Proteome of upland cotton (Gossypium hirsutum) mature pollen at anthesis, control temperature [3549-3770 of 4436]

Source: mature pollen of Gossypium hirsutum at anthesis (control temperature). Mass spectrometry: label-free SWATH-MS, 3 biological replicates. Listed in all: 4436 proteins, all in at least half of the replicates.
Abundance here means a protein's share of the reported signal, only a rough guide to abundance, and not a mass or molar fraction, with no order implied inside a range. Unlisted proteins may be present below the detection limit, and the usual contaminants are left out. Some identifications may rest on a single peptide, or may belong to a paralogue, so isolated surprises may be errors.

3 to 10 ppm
A0A1U8HN51; A0A1U8HTD7; A0A1U8HTG2; A0A1U8I3J9; A0A1U8IZY2; A0A1U8KI52; A0A1U8KLK7; A0A1U8L1V2; A0A1U8L1X4; A0A1U8LPG5; A0A1U8MY79.
A0A1U8NCB0; A0A1U8P4M3; A0A1U8P728; A0A1U8PCD8; A0A1U8PGL5; A0A1U8PMK7; A0A2U7S8R0 (non-specific serine/threonine protein kinase); ACO1 (aminocyclopropanecarboxylate oxidase) [Q2PT74]; D2D2Z5 (fructokinase); GhTIP2;3 (Aquaporin TIP2-1) [D9DBW6]; LOC107886024 (Universal stress protein PHOS34) [A0A1U8HPU9].
LOC107886579 (Polygalacturonase 1 beta-like protein 3) [A0A1U8HRW4]; LOC107886857 (Thioredoxin H2) [A0A1U8HR53]; LOC107888533 (Nuclear transport factor 2) [A0A1U8HQ86]; LOC107889333 (G-rich sequence factor 1 isoform X2) [A0A1U8I0L3]; LOC107889711 (inorganic diphosphatase) [A0A1U8HUP4]; LOC107889729 (Protein MODIFIER OF SNC1 11) [A0A1U8I0M4]; LOC107890528 (DRBM domain-containing protein) [A0A1U8HWS9]; LOC107890571 (Probable acyl-activating enzyme 6) [A0A1U8I4A4]; LOC107890897 (26S proteasome regulatory subunit 6B homolog) [A0A1U8HYA8]; LOC107891528 (Uncharacterized protein At2g27730, mitochondrial) [A0A1U8I0T6]; LOC107891966 (Uncharacterized GPI-anchored protein At3g06035) [A0A1U8I2D5].
LOC107892067 (Aldose 1-epimerase) [A0A1U8I2S0]; LOC107892188 (Glyceraldehyde-3-phosphate dehydrogenase) [A0A1U8I389]; LOC107893212 (Ankyrin-1) [A0A1U8ICV5]; LOC107893315 (Profilin) [A0A1U8I6D8]; LOC107893364 (Subtilisin-like protease SBT1.8) [A0A1U8I6H6]; LOC107893482 (Replication protein A 32 kDa subunit A isoform X2) [A0A1U8IDU9]; LOC107893744 (Plant/F25P12-18 protein) [A0A1U8IDB5]; LOC107894809 (Probable aldo-keto reductase 1) [A0A1U8IBN4]; LOC107896511 (Monocopper oxidase-like protein SKU5) [A0A1U8IGC4]; LOC107896773 (U5 small nuclear ribonucleoprotein 40 kDa protein) [A0A1U8IMC1]; LOC107896796 (Lysine--tRNA ligase) [A0A1U8IP15].
LOC107897148 (Protein maph-9) [A0A1U8IQ52]; LOC107897386 (Large ribosomal subunit protein uL29c) [A0A1U8IJR3]; LOC107898141 (ribose-5-phosphate isomerase) [A0A1U8ILX8]; LOC107899466 (Translin) [A0A1U8IRH5]; LOC107899658 (Syntaxin-71) [A0A1U8IYA4]; LOC107900913 (ATPase GET3A) [A0A1U8IVS1]; LOC107901318 (Topless-related protein 4 isoform X2) [A0A1U8J3G8]; LOC107903422 (DNA topoisomerase I) [A0A1U8J3R4]; LOC107903771 (2-isopropylmalate synthase) [A0A1U8J9T3]; LOC107903837 (Peptide-N4-(N-acetyl-beta- glucosaminyl)asparagine amidase A) [A0A1U8KZC4]; LOC107903943 (Microtubule-associated protein 70-4) [A0A1U8J5Q3].
LOC107904510 (Hsp70-Hsp90 organizing protein 3) [A0A1U8JCI9]; LOC107905006 (DNA ligase 1) [A0A1U8J9M6]; LOC107905624 ((S)-8-oxocitronellyl enol synthase CYC2) [A0A1U8JBW9]; LOC107905916 (Aminomethyltransferase) [A0A1U8JD26]; LOC107906099 (Beta-galactosidase) [A0A1U8JJH0]; LOC107906437 (Protein RAE1) [A0A1U8JKS6]; LOC107906860 (Protein MEMO1) [A0A1U8JLB4]; LOC107908772 (Ras-related protein Rab7 isoform X1) [A0A1U8JMM8]; LOC107909129 (Single-stranded DNA-binding protein WHY2, mitochondrial) [A0A1U8JP46]; LOC107909433 (Aldehyde dehydrogenase) [A0A1U8JQ75]; LOC107909466 (Proteasome subunit alpha type) [A0A1U8JQD5].
LOC107909666 (2-methylene-furan-3-one reductase) [A0A1U8JR97]; LOC107910290 (Peroxidase) [A0A1U8JTH9]; LOC107910474 (Protein PIGMENT DEFECTIVE 338, chloroplastic isoform X1) [A0A1U8JYJ3]; LOC107910526 (Novel plant SNARE 13) [A0A1U8JYQ5]; LOC107910675 (Probable splicing factor 3A subunit 1) [A0A1U8JV36]; LOC107912210 (Acyl-coenzyme A oxidase) [A0A1U8K474]; LOC107912592 (acetyl-CoA C-acyltransferase) [A0A1U8K1C8]; LOC107912664 (3-hydroxyisobutyryl-CoA hydrolase) [A0A1U8K1S9]; LOC107912764 (Histone chaperone ASF1B) [A0A1U8K6F8]; LOC107912992 (Naringenin,2-oxoglutarate 3-dioxygenase) [A0A1U8K7C8]; LOC107913173 (Monocopper oxidase-like protein SKS1) [A0A1U8K3S2].
LOC107913327 (Protein TRI1) [A0A1U8K9R0]; LOC107913447 (Tubulin-folding cofactor C) [A0A1U8K4X1]; LOC107913663 (glutathione transferase) [A0A1U8K5Q3]; LOC107913677 (60S ribosomal protein L30) [A0A1U8K5S1]; LOC107913702 (Protein DEFECTIVE IN EXINE FORMATION 1) [A0A1U8K5V4]; LOC107913776 (DNA replication licensing factor MCM3) [A0A1U8KB76]; LOC107913855 (Nascent polypeptide-associated complex subunit beta) [A0A1U8K663]; LOC107914005 (Prefoldin subunit 6) [A0A1U8K6R4]; LOC107914157 (Methyl-CpG-binding domain-containing protein 11 isoform X1) [A0A1U8KCR1]; LOC107914202 (serine C-palmitoyltransferase) [A0A1U8K7P2]; LOC107914696 (Plant UBX domain-containing protein 11) [A0A1U8K9M3].
LOC107915089 (Major pollen allergen Bet v 1-A) [A0A1U8KB28]; LOC107915285 (Thioredoxin-like protein CITRX, chloroplastic) [A0A1U8KBS4]; LOC107915403 (Leucine-rich repeat receptor-like serine/threonine-protein kinase BAM1) [A0A1U8KC30]; LOC107915745 (glutamate--tRNA ligase) [A0A1U8KI66]; LOC107915778 (Ribosomal protein S1, mitochondrial) [A0A1U8KD62]; LOC107916225 (Flowering time control protein FCA isoform X1) [A0A1U8KIU8]; LOC107917403 (Desiccation-related protein PCC13-62) [A0A1U8KIG3]; LOC107917786 (50S ribosomal protein L24, chloroplastic) [A0A1U8KJF2]; LOC107918277 (UPF0678 fatty acid-binding protein-like protein At1g79260) [A0A1U8KQL0]; LOC107918407 (Uncharacterized protein) [A0A1U8KLW9]; LOC107919824 (Pentatricopeptide repeat-containing protein At4g38150) [A0A1U8KVC7].
LOC107919827 (Clathrin heavy chain) [A0A1U8KUM0]; LOC107919911 (ATP-dependent zinc metalloprotease FTSH 12, chloroplastic isoform X1) [A0A1U8KQX0]; LOC107919968 (Adenylyl cyclase-associated protein) [A0A1U8KR46]; LOC107920051 (Biotin carboxyl carrier protein of acetyl-CoA carboxylase) [A0A1U8KVI7]; LOC107920155 (Probable serine/threonine-protein phosphatase 2A regulatory subunit B'' subunit TON2) [A0A1U8KRW4]; LOC107920212 (Uncharacterized protein At2g17340 isoform X1) [A0A1U8KW43]; LOC107920341 (Serine/arginine-rich splicing factor SC35) [A0A1U8KSQ9]; LOC107920491 (Pathogenesis-related protein PR-4A) [A0A1U8KTE7]; LOC107920570 (40S ribosomal protein S8) [A0A1U8KTP2]; LOC107920690 ((+)-delta-cadinene synthase) [A0A1U8KU68]; LOC107922107 (Uncharacterized protein) [A0A1U8L323].
LOC107922138 (Non-specific lipid transfer protein GPI-anchored 1) [A0A1U8L2A7]; LOC107922158 (GAGA-binding transcriptional activator) [A0A1U8KYL5]; LOC107922579 (THO complex subunit 4D) [A0A1U8L465]; LOC107922705 (RING-type E3 ubiquitin transferase) [A0A1U8L108]; LOC107923819 (Vacuolar proton pump subunit B) [A0A1U8L4B6]; LOC107924068 (Luminal-binding protein 5) [A0A1U8L5D5]; LOC107924113 (Nuclear transport factor 2) [A0A1U8L5L2]; LOC107924275 (Thylakoid lumenal 17.9 kDa protein, chloroplastic isoform X2) [A0A1U8LAE8]; LOC107924291 (L-dopachrome isomerase) [A0A1U8L6F0]; LOC107924390 (BPI/LBP family protein At1g04970 isoform X1) [A0A1U8L6S8]; LOC107924445 (Eukaryotic peptide chain release factor GTP-binding subunit ERF3A isoform X1) [A0A1U8LB70].
LOC107924592 (CTP synthase) [A0A1U8L7L5]; LOC107924640 (Phenylacetaldehyde reductase) [A0A1U8LB99]; LOC107924650 (DNA replication licensing factor MCM7) [A0A1U8LBB4]; LOC107924701 (Large ribosomal subunit protein uL11c) [A0A1U8LBJ2]; LOC107927239 (Uncharacterized protein isoform X1) [A0A1U8LGS5]; LOC107927622 (glutathione transferase) [A0A1U8LM13]; LOC107927943 (RNA-binding protein 39) [A0A1U8LJ74]; LOC107928130 (Iron-sulfur cluster co-chaperone protein HscB, mitochondrial-like) [A0A1U8LJL7]; LOC107928218 (Uncharacterized protein LOC107925677) [A0A1U8LNZ1]; LOC107928977 (Serine/threonine-protein phosphatase) [A0A1U8LRF4]; LOC107929141 (Uncharacterized protein) [A0A1U8LN07].
LOC107929254 (Protein AGENET DOMAIN (AGD)-CONTAINING P1) [A0A1U8LSC6]; LOC107929257 (K(+) efflux antiporter 2, chloroplastic) [A0A1U8LND2]; LOC107929491 (Signal peptidase complex subunit 2) [A0A1U8LPE3]; LOC107929675 (RGG repeats nuclear RNA binding protein A) [A0A1U8LPZ0]; LOC107929798 (Peptidyl-prolyl cis-trans isomerase CYP37, chloroplastic) [A0A1U8LQC6]; LOC107930439 (EH domain-containing protein 2 isoform X2) [A0A1U8LWG9]; LOC107931570 (tRNA (guanine-N(7)-)-methyltransferase non-catalytic subunit) [A0A1U8LWL6]; LOC107931605 (Acetyl-coenzyme A synthetase) [A0A1U8LWS5]; LOC107932143 (Heterogeneous nuclear ribonucleoprotein 1) [A0A1U8M200]; LOC107932446 (THO complex subunit 4A isoform X1) [A0A1U8LZJ2]; LOC107932490 (Histone H2A) [A0A1U8LZK6].
LOC107932997 (Protein arginine N-methyltransferase) [A0A1U8M4Z8]; LOC107934999 (inorganic diphosphatase) [A0A1U8M8D5]; LOC107935023 (Protein TIC 21, chloroplastic) [A0A1U8MBV9]; LOC107935105 (Uncharacterized protein isoform X2) [A0A1U8M8K5]; LOC107935845 (Protein ABA DEFICIENT 4, chloroplastic isoform X1) [A0A1U8MAU5]; LOC107936318 (UPF0664 stress-induced protein C29B12.11c) [A0A1U8MCK4]; LOC107937982 (DNA replication licensing factor MCM5) [A0A1U8MLU1]; LOC107938280 (50S ribosomal protein L13, chloroplastic) [A0A1U8MJA8]; LOC107938718 (Calreticulin) [A0A1U8MKT8]; LOC107939407 (chitinase) [A0A1U8MN09]; LOC107939476 (Nudix hydrolase 20, chloroplastic isoform X2) [A0A1U8MRY9].
LOC107939573 (Glycine-rich domain-containing protein 1 isoform X1) [A0A1U8MS88]; LOC107940331 (NifU-like protein 2, chloroplastic) [A0A1U8MQY0]; LOC107940645 (inorganic diphosphatase) [A0A1U8MRX3]; LOC107941344 (Ras GTPase-activating protein-binding protein 2-like) [A0A1U8MXX6]; LOC107941590 (Metacaspase-9) [A0A1U8MUZ6]; LOC107942781 (12S seed storage protein CRD isoform X2) [A0A1U8MYW5]; LOC107942784 (UDP-glucose:glycoprotein glucosyltransferase) [A0A1U8MYR6]; LOC107942868 (Peptidyl-prolyl cis-trans isomerase CYP40) [A0A1U8N2R3]; LOC107943057 (Polynucleotide 3'-phosphatase ZDP) [A0A1U8N357]; LOC107944433 (Protein SGT1 homolog) [A0A1U8N3T4]; LOC107944807 (UBA domain-containing protein) [A0A1U8N8M4].
LOC107945013 (Coatomer subunit alpha) [A0A1U8N5Q5]; LOC107945198 (Ras-related protein RABA2a) [A0A1U8N627]; LOC107945213 (ABC-type xenobiotic transporter) [A0A1U8N9M6]; LOC107945263 (Tetraketide alpha-pyrone reductase 2 isoform X1) [A0A1U8N6G6]; LOC107945301 (LOB domain-containing protein 36) [A0A1U8NA36]; LOC107945586 (Protein TRIGALACTOSYLDIACYLGLYCEROL 4, chloroplastic) [A0A1U8N829]; LOC107946067 (U1 small nuclear ribonucleoprotein A-like) [A0A1U8NCR9]; LOC107946741 (Ferredoxin C 2, chloroplastic) [A0A1U8NCD4]; LOC107947071 (Translation initiation factor IF-1, chloroplastic) [A0A1U8NDK7]; LOC107947153 (MYG1 protein) [A0A1U8NDV7]; LOC107947254 (protein-serine/threonine phosphatase) [A0A1U8NE91].
LOC107947359 (Arabinosyltransferase XEG113) [A0A1U8NI17]; LOC107948065 (Cytochrome P450 97B2, chloroplastic) [A0A1U8NG89]; LOC107948230 (Serine/threonine-protein phosphatase) [A0A1U8NJZ4]; LOC107948269 (Ran-binding protein 1 homolog a) [A0A1U8M7R0]; LOC107948540 (AP-1 complex subunit gamma) [A0A1U8NIB6]; LOC107948798 (Arogenate dehydratase) [A0A1U8NIN6]; LOC107948827 (Organelle RRM domain-containing protein 2, mitochondrial) [A0A1U8NJF9]; LOC107949032 (Ferredoxin) [A0A1U8NMR3]; LOC107949722 (Desiccation-related protein PCC13-62) [A0A1U8NM68]; LOC107950543 (Norbelladine synthase) [A0A1U8NPZ5]; LOC107951345 (Biotin carboxylase) [A0A1U8NV36].
LOC107951850 (Protein ROOT HAIR DEFECTIVE 3 homolog) [A0A1U8NU37]; LOC107951881 (GPCR-type G protein 1) [A0A1U8NX34]; LOC107953391 (Thioredoxin M3, chloroplastic isoform X3) [A0A1U8P1V0]; LOC107954298 (Protein AE7) [A0A1U8P503]; LOC107954366 (ATP-dependent Clp protease proteolytic subunit) [A0A1U8P2F5]; LOC107954787 (HMG-Y-related protein A) [A0A1U8P404]; LOC107955064 (AUGMIN subunit 2) [A0A1U8P7J3]; LOC107955298 (Epidermal growth factor receptor substrate 15-like 1) [A0A1U8P8F7]; LOC107955357 (SUN domain-containing protein 1) [A0A1U8P5V6]; LOC107955681 (Uncharacterized protein YwbO) [A0A1U8P6Z1]; LOC107957134 (5'-deoxynucleotidase) [A0A1U8PA30].
LOC107957991 (ADP-ribosylation factor GTPase-activating protein AGD7) [A0A1U8PFR4]; LOC107958244 (Thioredoxin-like protein CXXS1) [A0A1U8PGW3]; LOC107958575 (aldehyde dehydrogenase (NAD(+))) [A0A1U8PFE4]; LOC107958748 (Uncharacterized protein isoform X1) [A0A1U8PFT0]; LOC107958848 (40S ribosomal protein S3-3) [A0A1U8PG89]; LOC107959271 (Biogenesis of lysosome-related organelles complex 1 subunit 7) [A0A1U8PHS3]; LOC107959489 (Clathrin interactor EPSIN 1) [A0A1U8PLH6]; LOC107959712 (UDP-glucose 4,6-dehydratase) [A0A1U8PJG2]; LOC107959740 (23 kDa subunit of oxygen evolving system of photosystem II) [A0A1U8PJK1]; LOC107959747 (ABC transporter B family member 27) [A0A1U8PJL1]; LOC107959842 (TOG domain-containing protein) [A0A1U8PMB5].
LOC107959900 (ABC transporter G family member 6) [A0A1U8PMW1]; LOC107959928 (Chaperone protein dnaJ 15) [A0A1U8PK63]; LOC107960338 (26S proteasome non-ATPase regulatory subunit 1 homolog) [A0A1U8PLV1]; LOC107960408 (Deoxyuridine 5'-triphosphate nucleotidohydrolase) [A0A1U8PM16]; LOC107961265 (Ribonuclease P protein subunit p25-like protein isoform X1) [A0A1U8PRG7]; LOC107962101 (Glycerol-3-phosphate dehydrogenase [NAD(+)]) [A0A1U8PU73]; LOC107962112 (DNA-directed RNA polymerases IV and V subunit 4) [A0A1U8PRN9]; LOC107962663 (Tubulin-specific chaperone A) [A0A1U8PU09]; LOC107962841 (Alpha-aminoadipic semialdehyde synthase isoform X1) [A0A1U8PUP2]; LOC107963817 (Ycf54-like protein) [A0A1U8PZT0]; MPK18 (Mitogen-activated protein kinase) [A0A0A7R547].
PPD1 (PsbP domain protein 1) [E5LBM4]; Q7XAS4 (Transaldolase).